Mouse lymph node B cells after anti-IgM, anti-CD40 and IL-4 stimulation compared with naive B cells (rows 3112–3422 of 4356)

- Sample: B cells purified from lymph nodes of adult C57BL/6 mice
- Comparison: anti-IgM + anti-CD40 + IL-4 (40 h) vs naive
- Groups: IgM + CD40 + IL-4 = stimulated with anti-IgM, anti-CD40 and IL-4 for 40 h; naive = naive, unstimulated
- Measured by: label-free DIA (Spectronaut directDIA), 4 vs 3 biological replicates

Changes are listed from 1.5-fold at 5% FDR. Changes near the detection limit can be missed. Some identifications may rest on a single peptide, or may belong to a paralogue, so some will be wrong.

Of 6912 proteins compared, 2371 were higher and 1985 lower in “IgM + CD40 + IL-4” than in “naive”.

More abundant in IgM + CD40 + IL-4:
- Ngdn – Neuroguidin [Q9DB96] — 2.1×
- Pom121 – Nuclear envelope pore membrane protein POM 121 [Q8K3Z9] — 2.1×
- Rps6kb1 – Ribosomal protein S6 kinase beta-1 [Q8BSK8] — 2.1×
- Ubl7 – Ubiquitin-like protein 7 [Q91W67] — 2.1×
- Rab3d – Ras-related protein Rab-3D [P35276] — 2.1×
- Rps23 – Small ribosomal subunit protein uS12 [P62267] — 2.1×
- Mkrn2 – E3 ubiquitin-protein ligase makorin-2 [Q9ERV1] — 2.1×
- Atl2 – Atlastin-2 [Q6PA06] — 2.1×
- Ddx24 – ATP-dependent RNA helicase DDX24 [Q9ESV0] — 2.1×
- Ankmy2 – Ankyrin repeat and MYND domain-containing protein 2 [Q3TPE9] — 2.1×
- Elob – Elongin-B [P62869] — 2.1×
- Vti1a – Vesicle transport through interaction with t-SNAREs homolog 1A [O89116] — 2.1×
- Ube2j2 – Ubiquitin-conjugating enzyme E2 J2 [Q6P073] — 2.1×
- Tmem131l – Transmembrane protein 131-like [Q3U3D7] — 2.1×
- Prag1 – Inactive tyrosine-protein kinase PRAG1 [Q571I4] — 2.1×
- Mrpl41 – Large ribosomal subunit protein mL41 [Q9CQN7] — 2.1×
- Lclat1 – Lysocardiolipin acyltransferase 1 [Q3UN02] — 2.1×
- Wdr4 – tRNA (guanine-N(7)-)-methyltransferase non-catalytic subunit WDR4 [Q9EP82] — 2.1×
- Mtrr – Methionine synthase reductase [Q8C1A3] — 2.1×
- Rpl10 – Large ribosomal subunit protein uL16 [Q6ZWV3] — 2.1×
- Mrpl10 – Large ribosomal subunit protein uL10m [Q3TBW2] — 2.1×
- Sec61b – Protein transport protein Sec61 subunit beta [Q9CQS8] — 2.1×
- Nepro – Nucleolus and neural progenitor protein [Q8R2U2] — 2.1×
- Cct6a – T-complex protein 1 subunit zeta [P80317] — 2.1×
- Nudt7 – Peroxisomal coenzyme A diphosphatase NUDT7 [Q99P30] — 2.1×
- Rps13 – Small ribosomal subunit protein uS15 [P62301] — 2.1×
- Gcn1 – Stalled ribosome sensor GCN1 [E9PVA8] — 2.1×
- Ythdc2 – 3'-5' RNA helicase YTHDC2 [B2RR83] — 2.1×
- Sec63 – Translocation protein SEC63 homolog [Q8VHE0] — 2.1×
- Rabepk – Rab9 effector protein with kelch motifs [Q8VCH5] — 2.1×
- Paip1 – Polyadenylate-binding protein-interacting protein 1 [Q8VE62] — 2.1×
- Hspa1l – Heat shock 70 kDa protein 1-like [P16627] — 2.1×
- Abcd3 – ATP-binding cassette sub-family D member 3 [P55096] — 2.1×
- Naa35 – N-alpha-acetyltransferase 35, NatC auxiliary subunit [Q6PHQ8] — 2.1×
- Tigar – Fructose-2,6-bisphosphatase TIGAR [Q8BZA9] — 2.1×
- Las1l – Ribosomal biogenesis protein LAS1L [A2BE28] — 2×
- Eif3d – Eukaryotic translation initiation factor 3 subunit D [O70194] — 2×
- Rps7 – Small ribosomal subunit protein eS7 [P62082] — 2×
- Nap1l1 – Nucleosome assembly protein 1-like 1 [P28656] — 2×
- Rpl37a – Large ribosomal subunit protein eL43 [P61514] — 2×
- Cdv3 – Protein CDV3 [Q4VAA2] — 2×
- Mtmr4 – Phosphatidylinositol-3,5-bisphosphate 3-phosphatase MTMR4 [Q91XS1] — 2×
- Rmi1 – RecQ-mediated genome instability protein 1 [Q9D4G9] — 2×
- Isca1 – Iron-sulfur cluster assembly 1 homolog, mitochondrial [Q9D924] — 2×
- Eif3l – Eukaryotic translation initiation factor 3 subunit L [Q8QZY1] — 2×
- Npm3 – Nucleoplasmin-3 [Q9CPP0] — 2×
- Dis3l2 – DIS3-like exonuclease 2 [Q8CI75] — 2×
- Nup188 – Nucleoporin NUP188 [Q6ZQH8] — 2×
- Gtf2i – General transcription factor II-I [Q9ESZ8] — 2×
- Ltn1 – E3 ubiquitin-protein ligase listerin [Q6A009] — 2×
- Ythdf3 – YTH domain-containing family protein 3 [Q8BYK6] — 2×
- Utp25 – U3 small nucleolar RNA-associated protein 25 homolog [Q8BTT6] — 2×
- Ddx19a – ATP-dependent RNA helicase DDX19A [Q61655] — 2×
- Eif3m – Eukaryotic translation initiation factor 3 subunit M [Q99JX4] — 2×
- Wdr74 – WD repeat-containing protein 74 [Q8VCG3] — 2×
- Mta1 – Metastasis-associated protein MTA1 [Q8K4B0] — 2×
- Xpot – Exportin-T [Q9CRT8] — 2×
- Dph1 – 2-(3-amino-3-carboxypropyl)histidine synthase subunit 1 [Q5NCQ5] — 2×
- Vbp1 – Prefoldin subunit 3 [P61759] — 2×
- Mrpl22 – Large ribosomal subunit protein uL22m [Q8BU88] — 2×
- Aar2 – Protein AAR2 homolog [Q9D2V5] — 2×
- Tlk2 – Serine/threonine-protein kinase tousled-like 2 [O55047] — 2×
- Jpt1 – Jupiter microtubule associated homolog 1 [P97825] — 2×
- Wdsub1 – WD repeat, SAM and U-box domain-containing protein 1 [Q9D0I6] — 2×
- Rtn4 – Reticulon-4 [Q99P72] — 2×
- Rgs10 – Regulator of G-protein signaling 10 [Q9CQE5] — 2×
- Pin1 – Peptidyl-prolyl cis-trans isomerase NIMA-interacting 1 [Q9QUR7] — 2×
- Clip2 – CAP-Gly domain-containing linker protein 2 [Q9Z0H8] — 2×
- Carhsp1 – Calcium-regulated heat stable protein 1 [Q9CR86] — 2×
- Abcf1 – ATP-binding cassette sub-family F member 1 [Q6P542] — 2×
- Rint1 – RAD50-interacting protein 1 [Q8BZ36] — 2×
- Tmc8 – Transmembrane channel-like protein 8 [Q7TN58] — 2×
- Nup98 – Nuclear pore complex protein Nup98-Nup96 [Q6PFD9] — 2×
- Otud6b – Deubiquitinase OTUD6B [Q8K2H2] — 2×
- Hectd1 – E3 ubiquitin-protein ligase HECTD1 [Q69ZR2] — 2×
- Shkbp1 – SH3KBP1-binding protein 1 [Q6P7W2] — 2×
- Nudcd1 – NudC domain-containing protein 1 [Q6PIP5] — 2×
- Lcmt1 – A2Leucine carboxyl methyltransferase 1 [A2RTH5] — 2×
- Nup133 – Nuclear pore complex protein Nup133 [Q8R0G9] — 2×
- Aaas – Aladin [P58742] — 2×
- Asb3 – Ankyrin repeat and SOCS box protein 3 [Q9WV72] — 2×
- Tnpo2 – Transportin-2 [Q99LG2] — 2×
- Sos1 – Son of sevenless homolog 1 [Q62245] — 2×
- Mydgf – Myeloid-derived growth factor [Q9CPT4] — 2×
- Zbed5 – B2Coiled-coil-helix-coiled-coil-helix domain containing 2-like [B2RPU8] — 2×
- Tbc1d22b – Q80TBC1 domain family, member 22B [Q80VE5] — 2×
- Med15 – Mediator of RNA polymerase II transcription subunit 15 [Q924H2] — 2×
- Pfdn4 – E9Q6Prefoldin subunit 4 [E9Q6U4] — 2×
- Chek2 – Serine/threonine-protein kinase Chk2 [Q9Z265] — 2×
- Cdk6 – Cyclin-dependent kinase 6 [Q64261] — 2×
- Emc6 – ER membrane protein complex subunit 6 [Q9CQW0] — 2×
- Cdc37 – Hsp90 co-chaperone Cdc37 [Q61081] — 2×
- Dap3 – Small ribosomal subunit protein mS29 [Q9ER88] — 2×
- Fam210a – Protein FAM210A [Q8BGY7] — 2×
- Anapc7 – Anaphase-promoting complex subunit 7 [Q9WVM3] — 2×
- Nacc1 – Nucleus accumbens-associated protein 1 [Q7TSZ8] — 2×
- Pip5k1a – Phosphatidylinositol 4-phosphate 5-kinase type-1 alpha [P70182] — 2×
- Eif4b – Eukaryotic translation initiation factor 4B [Q8BGD9] — 2×
- Abcc4 – ATP-binding cassette sub-family C member 4 [E9Q236] — 2×
- Mrpl16 – Large ribosomal subunit protein uL16m [Q99N93] — 2×
- Eno3 – Beta-enolase [P21550] — 2×
- Tspyl1 – Testis-specific Y-encoded-like protein 1 [O88852] — 2×
- Nr2c1 – Nuclear receptor subfamily 2 group C member 1 [Q505F1] — 2×
- Polr3e – DNA-directed RNA polymerase III subunit RPC5 [Q9CZT4] — 2×
- Hgh1 – Protein HGH1 homolog [Q8C3I8] — 2×
- Zrsr2 – U2 small nuclear ribonucleoprotein auxiliary factor 35 kDa subunit-related protein 2 [Q62377] — 2×
- Zbtb21 – E9Q3Zinc finger and BTB domain containing 21 [E9Q3R9] — 2×
- Xpo5 – Exportin-5 [Q924C1] — 2×
- H2-Q8 – H-2 class I histocompatibility antigen, Q8 alpha chain [P14430] — 2×
- Dars1 – Aspartate--tRNA ligase, cytoplasmic [Q922B2] — 2×
- Xpo4 – Exportin-4 [Q9ESJ0] — 2×
- Tpm1 – Tropomyosin alpha-1 chain [P58771] — 2×
- Mrps16 – Small ribosomal subunit protein bS16m [Q9CPX7] — 2×
- Lrrc59 – Leucine-rich repeat-containing protein 59 [Q922Q8] — 2×
- Eif4a2 – Eukaryotic initiation factor 4A-II [P10630] — 2×
- Ube2j1 – Ubiquitin-conjugating enzyme E2 J1 [Q9JJZ4] — 2×
- Drg1 – Developmentally-regulated GTP-binding protein 1 [P32233] — 2×
- Chchd10 – Q2CHCH domain-containing protein [Q2V056] — 2×
- Dnajc19 – Mitochondrial import inner membrane translocase subunit TIM14 [Q9CQV7] — 2×
- Chordc1 – Cysteine and histidine-rich domain-containing protein 1 [Q9D1P4] — 2×
- Tomm22 – Mitochondrial import receptor subunit TOM22 homolog [Q9CPQ3] — 2×
- Wdr6 – tRNA (34-2'-O)-methyltransferase regulator WDR6 [Q99ME2] — 2×
- Chchd7 – Coiled-coil-helix-coiled-coil-helix domain-containing protein 7 [Q8K2Q5] — 2×
- Mtx1 – Metaxin-1 [P47802] — 2×
- Snrpf – Small nuclear ribonucleoprotein F [P62307] — 2×
- Psme4 – Proteasome activator complex subunit 4 [Q5SSW2] — 2×
- Rpa3 – Replication protein A 14 kDa subunit [Q9CQ71] — 2×
- Stip1 – Stress-induced-phosphoprotein 1 [Q60864] — 2×
- Ralbp1 – RalA-binding protein 1 [Q62172] — 2×
- Nfkbid – NF-kappa-B inhibitor delta [Q2TB02] — 2×
- Rps29 – Small ribosomal subunit protein uS14 [P62274] — 2×
- P4hb – Protein disulfide-isomerase [P09103] — 2×
- H2-Ab1 – H-2 class II histocompatibility antigen, A beta chain [P14483] — 2×
- Rpl22 – Large ribosomal subunit protein eL22 [P67984] — 2×
- Rfc3 – Replication factor C subunit 3 [Q8R323] — 2×
- Ptcd2 – Pentatricopeptide repeat-containing protein 2, mitochondrial [Q8R3K3] — 2×
- Eif4g3 – Eukaryotic translation initiation factor 4 gamma 3 [Q80XI3] — 2×
- H2-Aa – H-2 class II histocompatibility antigen, A-B alpha chain [P14434] — 2×
- Ecsit – Evolutionarily conserved signaling intermediate in Toll pathway, mitochondrial [Q9QZH6] — 2×
- Eif1 – Eukaryotic translation initiation factor 1 [P48024] — 2×
- Metap2 – Methionine aminopeptidase 2 [O08663] — 2×
- Urb2 – E9Q7URB2 ribosome biogenesis 2 homolog (S. cerevisiae) [E9Q7L1] — 2×
- Eif1a – Eukaryotic translation initiation factor 1A [Q60872] — 2×
- Pus7l – Pseudouridylate synthase PUS7L [Q8CE46] — 2×
- Ndufaf7 – Protein arginine methyltransferase NDUFAF7, mitochondrial [Q9CWG8] — 2×
- Nol10 – Nucleolar protein 10 [Q5RJG1] — 1.9×
- Btd – Biotinidase [Q8CIF4] — 1.9×
- Ywhae – 14-3-3 protein epsilon [P62259] — 1.9×
- Timm10 – Mitochondrial import inner membrane translocase subunit Tim10 [P62073] — 1.9×
- Cmc2 – COX assembly mitochondrial protein 2 homolog [Q8K199] — 1.9×
- Zc3h15 – Zinc finger CCCH domain-containing protein 15 [Q3TIV5] — 1.9×
- Rabl6 – Rab-like protein 6 [Q5U3K5] — 1.9×
- Arrdc1 – Arrestin domain-containing protein 1 [Q99KN1] — 1.9×
- Fmr1 – Fragile X messenger ribonucleoprotein 1 [P35922] — 1.9×
- Atp11b – Phospholipid-transporting ATPase IF [Q6DFW5] — 1.9×

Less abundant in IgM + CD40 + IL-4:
- Scai – Protein SCAI [Q8C8N2] — 2×
- Snx30 – Sorting nexin-30 [Q8CE50] — 2×
- Cryzl2 – Quinone oxidoreductase-like protein 2 [Q3UNZ8] — 2×
- Pip4p2 – Type 2 phosphatidylinositol 4,5-bisphosphate 4-phosphatase [Q9CZX7] — 2×
- Bcl7b – B-cell CLL/lymphoma 7 protein family member B [Q921K9] — 2×
- Rufy3 – Protein RUFY3 [Q9D394] — 2×
- Myh9 – Myosin-9 [Q8VDD5] — 2×
- Snx8 – Sorting nexin-8 [Q8CFD4] — 2×
- Arhgef6 – Rho guanine nucleotide exchange factor 6 [Q8K4I3] — 2×
- Ppm1d – Protein phosphatase 1D [Q9QZ67] — 2×
- Ccny – Cyclin-Y [Q8BGU5] — 2×
- Lpgat1 – Acyl-CoA:lysophosphatidylglycerol acyltransferase 1 [Q91YX5] — 2×
- Adprs – ADP-ribosylhydrolase ARH3 [Q8CG72] — 2×
- Dxo – Decapping and exoribonuclease protein [O70348] — 2×
- Kat6b – Histone acetyltransferase KAT6B [Q8BRB7] — 2×
- Snx6 – Sorting nexin-6 [Q6P8X1] — 2×
- Bcl10 – B-cell lymphoma/leukemia 10 [Q9Z0H7] — 2×
- Rras2 – Ras-related protein R-Ras2 [P62071] — 2×
- Actb – Actin, cytoplasmic 1 [P60710] — 2×
- Camk2d – Calcium/calmodulin-dependent protein kinase type II subunit delta [Q6PHZ2] — 2×
- Acot9 – Acyl-coenzyme A thioesterase 9, mitochondrial [Q9R0X4] — 2×
- Oxr1 – Oxidation resistance protein 1 [Q4KMM3] — 2×
- Myo1d – Unconventional myosin-Id [Q5SYD0] — 2×
- Mdp1 – Magnesium-dependent phosphatase 1 [Q9D967] — 2×
- Ipo13 – Importin-13 [Q8K0C1] — 2×
- Ube2h – Ubiquitin-conjugating enzyme E2 H [P62257] — 2×
- Fbxo46 – F-box only protein 46 [Q8BG80] — 2×
- Polb – DNA polymerase beta [Q8K409] — 2×
- Elmo2 – Engulfment and cell motility protein 2 [Q8BHL5] — 2×
- Actr10 – Actin-related protein 10 [Q9QZB7] — 2×
- Rab43 – Ras-related protein Rab-43 [Q8CG50] — 2×
- Znf574 – Zinc finger protein 574 [Q8BY46] — 2×
- Emsy – BRCA2-interacting transcriptional repressor EMSY [Q8BMB0] — 2×
- Hcfc1 – Host cell factor 1 [Q61191] — 2×
- Ppp2r5a – Serine/threonine-protein phosphatase 2A 56 kDa regulatory subunit alpha isoform [Q6PD03] — 2×
- Becn1 – Beclin-1 [O88597] — 2×
- Mau2 – MAU2 chromatid cohesion factor homolog [Q9D2X5] — 2×
- Strip1 – Striatin-interacting protein 1 [Q8C079] — 2×
- H2-Eb1 – H-2 class II histocompatibility antigen, E-B beta chain [P04230] — 2×
- Pafah1b2 – Platelet-activating factor acetylhydrolase IB subunit alpha2 [Q61206] — 2×
- Glo1 – Lactoylglutathione lyase [Q9CPU0] — 2×
- Mpg – DNA-3-methyladenine glycosylase [Q04841] — 2×
- Dnpep – Aspartyl aminopeptidase [Q9Z2W0] — 2×
- P01638 – Ig kappa chain V-V region L6 — 2×
- Rhoa – Transforming protein RhoA [Q9QUI0] — 2×
- Pxk – PX domain-containing protein kinase-like protein [Q8BX57] — 2×
- Mcrs1 – Microspherule protein 1 [Q99L90] — 1.9×
- Actr2 – Actin-related protein 2 [P61161] — 1.9×
- Tln1 – Talin-1 [P26039] — 1.9×
- Igkc – Immunoglobulin kappa constant [P01837] — 1.9×
- Pan3 – PAN2-PAN3 deadenylation complex subunit Pan3 [Q640Q5] — 1.9×
- Banp – Protein BANP [Q8VBU8] — 1.9×
- Stag1 – Cohesin subunit SA-1 [Q9D3E6] — 1.9×
- Gmfb – Glia maturation factor beta [Q9CQI3] — 1.9×
- Wdr7 – WD repeat-containing protein 7 [Q920I9] — 1.9×
- Rap2c – Ras-related protein Rap-2c [Q8BU31] — 1.9×
- Gatad1 – GATA zinc finger domain-containing protein 1 [Q920S3] — 1.9×
- Ms4a1 – B-lymphocyte antigen CD20 [P19437] — 1.9×
- Psmb9 – Proteasome subunit beta type-9 [P28076] — 1.9×
- Stx7 – Syntaxin-7 [O70439] — 1.9×
- Lin9 – Protein lin-9 homolog [Q8C735] — 1.9×
- Dynlt3 – Dynein light chain Tctex-type 3 [P56387] — 1.9×
- Dop1a – Protein DOP1A [Q8BL99] — 1.9×
- Iglc2 – Ig lambda-2 chain C region [P01844] — 1.9×
- Gmip – GEM-interacting protein [Q6PGG2] — 1.9×
- Surf4 – Surfeit locus protein 4 [Q64310] — 1.9×
- Fyttd1 – UAP56-interacting factor [Q91Z49] — 1.9×
- Tsc1 – Hamartin [Q9EP53] — 1.9×
- Pptc7 – Protein phosphatase PTC7 homolog [Q6NVE9] — 1.9×
- Ripk2 – Receptor-interacting serine/threonine-protein kinase 2 [P58801] — 1.9×
- Irak1 – Interleukin-1 receptor-associated kinase 1 [Q62406] — 1.9×
- Vps18 – Vacuolar protein sorting-associated protein 18 homolog [Q8R307] — 1.9×
- Tra2b – Transformer-2 protein homolog beta [P62996] — 1.9×
- Cemip2 – Cell surface hyaluronidase [Q5FWI3] — 1.9×
- Mtrfr – Mitochondrial translation release factor in rescue [Q80VP5] — 1.9×
- Psd4 – PH and SEC7 domain-containing protein 4 [Q8BLR5] — 1.9×
- Hip1r – Huntingtin-interacting protein 1-related protein [Q9JKY5] — 1.9×
- Ak3 – GTP:AMP phosphotransferase AK3, mitochondrial [Q9WTP7] — 1.9×
- Oxsm – 3-oxoacyl-[acyl-carrier-protein] synthase, mitochondrial [Q9D404] — 1.9×
- Tmem254 – Transmembrane protein 254 [P0DN89] — 1.9×
- Snx15 – Sorting nexin-15 [Q91WE1] — 1.9×
- Etfdh – Electron transfer flavoprotein-ubiquinone oxidoreductase, mitochondrial [Q921G7] — 1.9×
- Hps5 – BLOC-2 complex member HPS5 [P59438] — 1.9×
- Alg12 – Dol-P-Man:Man(7)GlcNAc(2)-PP-Dol alpha-1,6-mannosyltransferase [Q8VDB2] — 1.9×
- Hcfc2 – Host cell factor 2 [Q9D968] — 1.9×
- Slc38a7 – Sodium-coupled neutral amino acid transporter 7 [Q8BWH0] — 1.9×
- Anp32a – Acidic leucine-rich nuclear phosphoprotein 32 family member A [O35381] — 1.9×
- Klf13 – Krueppel-like factor 13 [Q9JJZ6] — 1.9×
- Smc1a – Structural maintenance of chromosomes protein 1A [Q9CU62] — 1.9×
- Stag2 – Cohesin subunit SA-2 [O35638] — 1.9×
- Plekhg2 – Pleckstrin homology domain-containing family G member 2 [Q6KAU7] — 1.9×
- Fxn – Frataxin, mitochondrial [O35943] — 1.9×
- Rock1 – Rho-associated protein kinase 1 [P70335] — 1.9×
- Rapgef1 – A1Rap guanine nucleotide exchange factor (GEF) 1 [A1L338] — 1.9×
- Icmt – Protein-S-isoprenylcysteine O-methyltransferase [Q9EQK7] — 1.9×
- Gnb2 – Guanine nucleotide-binding protein G(I)/G(S)/G(T) subunit beta-2 [P62880] — 1.9×
- Dhx34 – Probable ATP-dependent RNA helicase DHX34 [Q9DBV3] — 1.9×
- Vps13c – Intermembrane lipid transfer protein VPS13C [Q8BX70] — 1.9×
- Pias1 – E3 SUMO-protein ligase PIAS1 [O88907] — 1.9×
- Pmm2 – Phosphomannomutase 2 [Q9Z2M7] — 1.9×
- Rp2 – Protein XRP2 [Q9EPK2] — 1.9×
- Atp1b1 – Sodium/potassium-transporting ATPase subunit beta-1 [P14094] — 1.9×
- Igkv6-17 – Immunoglobulin kappa chain variable 6-17 [P01633] — 1.9×
- Apeh – Acylamino-acid-releasing enzyme [Q8R146] — 1.9×
- Rcn3 – Reticulocalbin-3 [Q8BH97] — 1.9×
- Terf2 – Telomeric repeat-binding factor 2 [O35144] — 1.9×
- Rpia – Ribose-5-phosphate isomerase [P47968] — 1.9×
- Hnrnpd – Heterogeneous nuclear ribonucleoprotein D0 [Q60668] — 1.9×
- Acap2 – Arf-GAP with coiled-coil, ANK repeat and PH domain-containing protein 2 [Q6ZQK5] — 1.9×
- Mafk – Transcription factor MafK [Q61827] — 1.9×
- Wipf1 – WAS/WASL-interacting protein family member 1 [Q8K1I7] — 1.9×
- Endog – Endonuclease G, mitochondrial [O08600] — 1.9×
- Sec11a – Signal peptidase complex catalytic subunit SEC11A [Q9R0P6] — 1.9×
- Erp29 – Endoplasmic reticulum resident protein 29 [P57759] — 1.9×
- Vrk1 – Serine/threonine-protein kinase VRK1 [Q80X41] — 1.9×
- Aak1 – AP2-associated protein kinase 1 [Q3UHJ0] — 1.9×
- Cd200 – OX-2 membrane glycoprotein [O54901] — 1.9×
- Acot13 – Acyl-coenzyme A thioesterase 13 [Q9CQR4] — 1.9×
- Ccdc134 – Coiled-coil domain-containing protein 134 [Q8C7V8] — 1.9×
- Pon2 – Serum paraoxonase/arylesterase 2 [Q62086] — 1.9×
- Oas1a – 2'-5'-oligoadenylate synthase 1A [P11928] — 1.9×
- Trappc2l – Trafficking protein particle complex subunit 2-like protein [Q9JME7] — 1.9×
- Ubtf – Nucleolar transcription factor 1 [P25976] — 1.9×
- Sh3bp2 – SH3 domain-binding protein 2 [Q06649] — 1.9×
- Helz2 – 3'-5' exoribonuclease HELZ2 [E9QAM5] — 1.9×
- Pitpna – Phosphatidylinositol transfer protein alpha isoform [P53810] — 1.9×
- Dag1 – Dystroglycan 1 [Q62165] — 1.9×
- Iqgap3 – B9IQ motif containing GTPase activating protein 3 [B9EKT6] — 1.9×
- Flad1 – FAD synthase [Q8R123] — 1.9×
- Arhgap30 – Rho GTPase-activating protein 30 [Q640N3] — 1.9×
- Gigyf1 – GRB10-interacting GYF protein 1 [Q99MR1] — 1.9×
- Wdr82 – WD repeat-containing protein 82 [Q8BFQ4] — 1.9×
- Ermp1 – Endoplasmic reticulum metallopeptidase 1 [Q3UVK0] — 1.9×
- Sh3glb2 – Endophilin-B2 [Q8R3V5] — 1.9×
- Hhex – Hematopoietically-expressed homeobox protein Hhex [P43120] — 1.9×
- Ech1 – Delta(3,5)-Delta(2,4)-dienoyl-CoA isomerase, mitochondrial [O35459] — 1.9×
- Mplkip – M-phase-specific PLK1-interacting protein [Q9D011] — 1.9×
- ODAD3 – Outer dynein arm-docking complex subunit 3 [Q8BSN3] — 1.9×
- Hist1h2af – Histone H2A type 1-F [Q8CGP5] — 1.9×
- Mynn – Myoneurin [Q99MD8] — 1.9×
- Tut4 – Terminal uridylyltransferase 4 [B2RX14] — 1.9×
- Hsf1 – Heat shock factor protein 1 [P38532] — 1.9×
- Phaf1 – Phagosome assembly factor 1 [Q922R1] — 1.8×
- Pygm – Glycogen phosphorylase, muscle form [Q9WUB3] — 1.8×
- Galk2 – N-acetylgalactosamine kinase [Q68FH4] — 1.8×
- Glcci1 – Glucocorticoid-induced transcript 1 protein [Q8K3I9] — 1.8×
- Eif1b – Eukaryotic translation initiation factor 1b [Q9CXU9] — 1.8×
- Opa3 – Optic atrophy 3 protein homolog [Q505D7] — 1.8×
- Nsd3 – Histone-lysine N-methyltransferase NSD3 [Q6P2L6] — 1.8×
- Ifi35 – Interferon-induced 35 kDa protein homolog [Q9D8C4] — 1.8×
- Uprt – Uracil phosphoribosyltransferase homolog [B1AVZ0] — 1.8×
- Lipe – Hormone-sensitive lipase [P54310] — 1.8×
- Apip – Methylthioribulose-1-phosphate dehydratase [Q9WVQ5] — 1.8×
- Zc3h12d – Probable ribonuclease ZC3H12D [Q8BIY3] — 1.8×
- Sp110 – Sp110 nuclear body protein [Q8BVK9] — 1.8×
- Gatb – Glutamyl-tRNA(Gln) amidotransferase subunit B, mitochondrial [Q99JT1] — 1.8×